== Ptpn1 Tyrosine-protein phosphatase non-receptor type 1 in Rattus norvegicus ==

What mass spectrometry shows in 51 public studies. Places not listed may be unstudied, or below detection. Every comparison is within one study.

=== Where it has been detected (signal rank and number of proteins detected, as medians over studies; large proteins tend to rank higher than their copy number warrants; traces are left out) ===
• Sertoli cells [#720 of 4400 (1 study)]
• INS-1 832/13 cells [#820 of 3200 (1 study)]
• thymus [#930 of 3800 (1 study)]
• spermatocytes [#1100 of 4300 (1 study)]
• prostate [#1100 of 3900 (1 study)]
• blood [#680 of 1400 (1 study)]
• NR8383 macrophages [#680 of 1300 (1 study)]
• lung [#1700 of 7600 (2 studies, 1500 to 1800)]
• heart primordium [#1600 of 7200 (1 study)]
• spermatids [#1300 of 4200 (1 study)]
• primitive heart tube [#1700 of 7100 (1 study)]
• INS-1 cells [#1500 of 5000 (1 study)]
• C6 cells [#800 of 1300 (1 study)]
• atrial cardiomyocytes [#1500 of 4400 (1 study)]
• cardiomyocytes [#1500 of 4000 (3 studies, 880 to 2600)]
• INS-1E cells [#1900 of 6300 (2 studies, 1600 to 2200)]
• R28 cells [#1600 of 4200 (1 study)]
• lateral septum [#1500 of 3800 (1 study)]
• NR8383 cells [#1500 of 3700 (2 studies, 620 to 2500)]
• astrocytes [#1700 of 3700 (1 study)]
• hippocampus [#2200 of 5600 (5 studies, 480 to 3100)]
• oligodendrocyte precursor cells [#1700 of 3400 (1 study)]
• testis [#1600 of 2900 (3 studies, 1200 to 1600)]
• bone marrow mesenchymal stromal cells [#2700 of 7300 (1 study)]
• cortical neurons [#2200 of 4700 (1 study)]
• frontal cortex [#2700 of 6700 (1 study)]
• spleen [#1700 of 2600 (1 study)]
• medial prefrontal cortex [#2400 of 4500 (1 study)]
• heart [#2800 of 5700 (2 studies, 2500 to 3200)]
• right ventricle [#3000 of 5300 (1 study)]
• PC12 cells [#2500 of 3600 (1 study)]
• kidney [#3600 of 7300 (3 studies, 2200 to 5000)]
• spinal cord [#3200 of 5700 (4 studies, 1300 to 3900)]
• glomerulus [#3300 of 6200 (1 study)]
• left ventricle [#3100 of 5400 (1 study)]
• right atrium [#3400 of 5700 (1 study)]
• kidney tubules [#3500 of 5900 (1 study)]
• neurointermediate lobe of pituitary [#3900 of 7400 (2 studies, 3500 to 4200)]
• cultured neuronal cells [#3700 of 6300 (1 study)]
• left atrium [#3500 of 5600 (1 study)]

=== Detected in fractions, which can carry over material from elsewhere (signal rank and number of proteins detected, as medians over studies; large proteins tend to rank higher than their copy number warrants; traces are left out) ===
• L6 myoblasts, membranes [#580 of 6200 (1 study)]
• INS-1E cells, membranes [#920 of 9300 (1 study)]
• INS-1E cells, nucleus [#2400 of 9300 (1 study)]

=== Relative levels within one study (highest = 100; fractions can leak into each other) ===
• testis 100, lung 71, kidney 44, skeletal muscle 44
• fractions of INS-1E cells: membranes 100, whole 37, nucleus 31, cytoplasm 2

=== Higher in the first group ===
• MCAO with 14 days reperfusion vs sham — right cerebral cortex of adult rats — 1.6-fold (n=4)

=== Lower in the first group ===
• angiotumoroid (tumor cells plus microvascular fragments) vs tumor cell spheroid — angiotumoroids of primary rat breast tumor cells co-cultured with adipose-derived microvascular fragments in low-attachment culture vs spheroids of primary rat breast tumor cells grown in low-attachment culture — 1.8-fold (n=4)
• 3 days of differentiation vs undifferentiated myoblasts — membrane-enriched fraction of rat L6 myoblast cell line differentiated into myotubes — 1.5-fold (n=3)
• 7-day myotubes vs undifferentiated myoblasts — membrane-enriched fraction of rat L6 myoblast cell line differentiated into myotubes — 1.9-fold (n=3)

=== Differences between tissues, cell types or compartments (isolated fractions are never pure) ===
• cytoplasm vs total lysate — Rattus norvegicus INS-1E cells — 27-fold lower (n=3)
• membrane fraction vs total lysate — Rattus norvegicus INS-1E cells — 2.2-fold higher (n=3)
• testis vs kidney — Rattus norvegicus — 2.3-fold higher (n=4)

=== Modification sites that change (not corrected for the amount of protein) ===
• S335 and/or S338 phosphorylation (P20417): thapsigargin vs untreated — differentiated rat L6 myotubes — 3.6-fold higher (n=4)